## Schizosaccharomyces pombe oxa102 Mitochondrial inner membrane protein oxa1-2

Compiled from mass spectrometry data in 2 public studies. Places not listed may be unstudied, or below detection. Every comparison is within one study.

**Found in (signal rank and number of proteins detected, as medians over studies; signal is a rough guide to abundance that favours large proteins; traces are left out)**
• cultured cells: #2200 of 3600 (1 study)

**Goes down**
• Schizosaccharomyces pombe whole-cell lysates | phosphate-free medium for 8 h vs before starvation | 1.3×
• Schizosaccharomyces pombe whole-cell lysates | phosphate-free medium for 24 h vs before starvation | 1.4×